== Saccharomyces cerevisiae RPL14A, Large ribosomal subunit protein eL14A [P36105] ==

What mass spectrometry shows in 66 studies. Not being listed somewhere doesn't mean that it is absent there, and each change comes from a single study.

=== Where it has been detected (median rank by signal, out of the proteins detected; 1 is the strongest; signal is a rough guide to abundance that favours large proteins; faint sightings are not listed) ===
* cultured cells | no. 140 of 2800 (55 studies, middle half 86 to 330)
* yeast bread (Triticum aestivum with Saccharomyces cerevisiae) | no. 340 of 1400 (1 study)
* colonies | no. 990 of 2500 (1 study)

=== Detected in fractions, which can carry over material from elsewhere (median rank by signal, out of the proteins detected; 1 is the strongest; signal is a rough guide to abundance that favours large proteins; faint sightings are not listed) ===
* cultured cells, crude membranes | no. 21 of 3500 (1 study)
* cultured cells, size-exclusion fraction 6 (high molecular weight) | no. 25 of 580 (1 study)
* cultured cells, size-exclusion fraction 5 (high molecular weight) | no. 28 of 610 (1 study)
* cultured cells, carbonate-washed membranes | no. 61 of 2900 (1 study)
* cultured cells, insoluble fraction | no. 160 of 3300 (1 study)
* cultured cells, vacuolar membrane | no. 730 of 2600 (1 study)

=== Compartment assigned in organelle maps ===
* ribosome | yeast cells

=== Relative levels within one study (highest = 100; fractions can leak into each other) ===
* fractions of cultured cells: crude membranes 100, carbonate-washed membranes 66, whole 44, ER membranes, Rtn1 immunoisolation 17
* fractions of cultured cells: 100 kDa filter retentate 100, 50 kDa filter retentate 12, 30 kDa filter retentate 10

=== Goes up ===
* sucrose gradient fractions of formaldehyde-crosslinked cytoplasmic extracts from Saccharomyces cerevisiae BY4741 cells | 0.45 mM H2O2 (15 min) vs untreated, monosome fraction | 4.1x (n=4)
* sucrose gradient fractions of formaldehyde-crosslinked cytoplasmic extracts from Saccharomyces cerevisiae BY4741 cells | 10 mM 3-AT (15 min) vs untreated, monosome fraction | 6x (n=4)
* Saccharomyces cerevisiae cells | 2 h recovery vs YPE growth, wild type | 1.6x (n=3)

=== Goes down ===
* soluble fraction of Saccharomyces cerevisiae cultures | 42 °C for 30 min vs 25 °C | 1.8x (n=6)
* soluble fraction of Saccharomyces cerevisiae cultures | 37 °C for 30 min then recovery at 25 °C vs 25 °C | 3.3x (n=3)
* soluble fraction of Saccharomyces cerevisiae cultures | 42 °C for 30 min then recovery at 25 °C vs 25 °C | 2.7x (n=3)
* Saccharomyces cerevisiae chemostat cultures at dilution rate 0.2 per hour | nitrogen limitation (C/N 30) vs carbon limitation | 1.5x (n=2)
* Saccharomyces cerevisiae chemostat cultures at dilution rate 0.2 per hour | nitrogen limitation (C/N 50) vs carbon limitation | 2.1x (n=2)
* W303 Saccharomyces cerevisiae cells synchronized in G1 with alpha factor and released | nocodazole mitotic arrest (90 min) vs early S-phase (30 min) after release from G1 | 1.4x (n=3)
* Saccharomyces cerevisiae cells | ethanol vs glucose as carbon source, wild type | 2x (n=4)

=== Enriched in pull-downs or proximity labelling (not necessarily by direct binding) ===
* anti-GFP pull-downs from rapamycin-treated Saccharomyces cerevisiae cells | eGFP-Atg8 pull-down vs untagged control | 2.2x (n=4)
* anti-c-Myc pull-downs from Saccharomyces cerevisiae cells treated with cycloheximide | Stm1 pull-down vs GFP control pull-down | quantified only in Stm1 full-length (n=3)
* anti-c-Myc pull-downs from Saccharomyces cerevisiae cells treated with cycloheximide | Stm1 deltaIDR pull-down vs GFP control pull-down | quantified only in Stm1 deltaIDR (n=3)
* TAP pull-downs from Saccharomyces cerevisiae BY4741 cells grown in YPD | Prp43-TAP pull-down vs untagged control pull-down | 3.3x (n=4)

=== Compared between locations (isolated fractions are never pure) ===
* Saccharomyces cerevisiae cells expressing Elo3 bait grown in SCD complete medium | Elo3-isolated ER membranes vs whole cell lysate | 3.9x lower (n=3)
* Saccharomyces cerevisiae cells expressing Rtn1 bait grown in SCD complete medium | Rtn1-isolated ER membranes vs whole cell lysate | 3.6x lower (n=3)